SKIL Ski-like protein in Homo sapiens [P12757]

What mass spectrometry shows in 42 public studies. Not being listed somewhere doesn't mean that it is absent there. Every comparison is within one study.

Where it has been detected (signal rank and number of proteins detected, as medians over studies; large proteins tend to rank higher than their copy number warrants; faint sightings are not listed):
soleus muscle — rank 1400 of 5800 (1 study)
esophagus — rank 3200 of 6000 (1 study)
K562 cells — rank 3800 of 8200 (2 studies, 2900 to 4800)
A549 cells — rank 3900 of 8300 (2 studies, 2400 to 5500)
SW620 cells — rank 3900 of 7300 (2 studies, 3300 to 4600)
Panc 10.05 cells — rank 3400 of 5500 (1 study)
GP2d cells — rank 3900 of 6700 (1 study)
NCI-H929 cells — rank 4400 of 8500 (1 study)
KM12SM cells — rank 4000 of 6700 (1 study)
SW480 cells — rank 4300 of 7900 (3 studies, 2600 to 6200)
induced pluripotent stem cells — rank 5000 of 9600 (1 study)
embryoid bodies — rank 5000 of 9500 (1 study)
NB1 cells — rank 4200 of 6700 (1 study)
HAP1 cells — rank 4700 of 7600 (1 study)
HT-1080 cells — rank 5100 of 8500 (2 studies, 4200 to 6000)
fibroblasts (Homo sapiens with Human betaherpesvirus 5) — rank 4700 of 6900 (1 study)
NALM-6 cells — rank 5300 of 8100 (1 study)
MDA-MB-468 cells — rank 6200 of 11000 (1 study)
JJN-3 cells — rank 5500 of 8400 (1 study)
LS180 cells — rank 6400 of 11000 (1 study)
SK-MEL-28 cells — rank 6800 of 11000 (1 study)
HT-29 cells — rank 6300 of 9100 (3 studies, 4600 to 6800)
1321N1 cells — rank 7000 of 11000 (1 study)
iPSC-derived cardiomyocytes — rank 7100 of 11000 (1 study)
Huh7 cells — rank 7200 of 11000 (1 study)
HEK293 cells — rank 7300 of 11000 (1 study)

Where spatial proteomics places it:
nucleus — NCI-H1568 cells, NCI-H1975 cells, NCI-H2009 cells, HEK293 cells
nucleosol — HCC827 cells, MCF7 cells, NCI-H322 cells

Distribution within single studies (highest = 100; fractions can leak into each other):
bone cancer cell lines 100, pancreas cancer cell lines 96, esophagus cancer cell lines 81, liver cancer cell lines 74, down to kidney cancer cell lines 29
REH cells 100, HPB-ALL cells 89, 380 cells 80, SUP-B15 cells 73, down to RPMI-8402 cells 27

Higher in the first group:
primary B cells isolated from human peripheral blood and cultured | EBV infection (4 days) vs uninfected | 1.7x (n=3)
human HEK293T cells | chronic heat stress 39 °C for 4 days vs 37 °C, Hsp90α knockout | 1.9x (n=3)
human HEK293T cells | MG132 vs DMSO in complete medium | 2.9x (n=4)
human HEK293T cells | MG132 vs DMSO in cysteine-free medium | 2.7x (n=4)
human HT-1080 fibrosarcoma cells | elesclomol with CuCl2 vs vehicle (DMSO) | 4.5x (n=3)
human IMR90 lung fibroblasts | 8 uM Bortezomib (4 h) vs untreated, proliferative cells | 3.2x (n=4)
human IMR90 lung fibroblasts | 8 uM Bortezomib (4 h) vs untreated, senescent cells | 3.2x (n=4)
human VCaP prostate cancer cells after 2 days in hormone-deprived medium | 1 nM R1881 for 14 h vs DMSO | 2.4x (n=3)

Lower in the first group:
human A375 melanoma cells | vemurafenib (24 h) vs untreated | quantified only in untreated (n=3)
embryoid bodies differentiated from human H9 embryonic stem cells vs human H9 embryonic stem cells | embryoid body differentiation vs undifferentiated stem cells | 1.3x (n=3)
embryoid bodies differentiated from human HS980 embryonic stem cells vs human HS980 embryonic stem cells | embryoid body differentiation vs undifferentiated stem cells | 1.8x (n=3)
human Huh7 hepatoma cells | 10 mM FAC vs untreated | 1.6x (n=4)
NP-40-insoluble fraction of human IMR90 lung fibroblasts | replicative senescent vs proliferative | 1.5x (n=4)
proliferative early-passage human IMR90 lung fibroblasts | serum starvation (0.01% FBS, 1 day) vs complete medium | quantified only in untreated (n=3)
human IMR90 lung fibroblasts | replicative senescent vs proliferative cells | 1.7x (n=4)
H9 human embryonic stem cells differentiating into induced neurons by NGN2 induction | day 2 vs day 0 of neuronal differentiation | 1.4x (n=2)
H9 human embryonic stem cells differentiating into induced neurons by NGN2 induction | day 4 vs day 0 of neuronal differentiation | 2.1x (n=2)
H9 human embryonic stem cells differentiating into induced neurons by NGN2 induction | day 6 vs day 0 of neuronal differentiation | 2x (n=2)
H9 human embryonic stem cells differentiating into induced neurons by NGN2 induction | day 8 vs day 0 of neuronal differentiation | 1.5x (n=2); this study has 2 more such comparisons
human KOLF2.1J iPSCs differentiated into neurons in culture | day 10 of neuronal differentiation vs undifferentiated iPSCs | 3x (n=5)
human KOLF2.1J iPSCs differentiated into neurons in culture | day 28 of neuronal differentiation vs undifferentiated iPSCs | 1.9x (n=5)
laser-microdissected cells from FFPE lymph node tissue of a patient with composite lymphoma | classical Hodgkin lymphoma cells vs small lymphocytic lymphoma cells | 3x (n=4, technical repeats)
human NB1 neuroblastoma cells | ALKAL2 with lorlatinib vs ALKAL2 alone, 24 h | 1.6x (n=2)
human PANC-1 pancreatic cancer cells | RMC-7977 (168 h) vs DMSO | 1.8x (n=3)
human SW620 colorectal adenocarcinoma cells vs human SW480 colorectal adenocarcinoma cells | SW620 vs SW480 cells | 1.5x (n=3)
human naive pluripotent stem cells differentiated in 2D culture toward trophectoderm | 2% DMSO vs N2B27 medium without DMSO | 1.9x

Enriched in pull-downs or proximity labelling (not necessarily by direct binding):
streptavidin pull-downs of biotinylated proteins from human HEK293T cells expressing miniTurbo fusions | ZNF746 miniTurbo pull-down (DMSO) vs NLS-miniTurbo control | quantified only in ZNF746 DMSO (n=3)

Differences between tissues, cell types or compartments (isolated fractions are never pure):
human neural stem cells | nucleus vs whole cell input | 2.6x higher (n=4)
human neural stem cells | nucleus vs cytosol | 2.6x higher (n=4)

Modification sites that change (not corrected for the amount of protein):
K432 acetylation (P12757): human HAP1 cells | HDAC3 knockout with catalytically inactive HDAC3 vs wild type | 1.9x higher (n=3)
K612 acetylation (P12757): human HAP1 cells | MS-275 (3 µM, 24 h) vs untreated | 1.4x higher (n=3)
K612 acetylation (P12757): human HAP1 cells | HDAC3 knockout with catalytically inactive HDAC3 vs wild type | 1.4x higher (n=3)
S514 phosphorylation (P12757): human cardiac myocytes (HCM) in culture | 10% serum (10 min) vs untreated | 14x lower (n=4)
S514 phosphorylation (P12757): human PANC-1 pancreatic carcinoma cells | vvDD-IL2 vaccinia virus infection vs mock | 2.2x lower (n=4)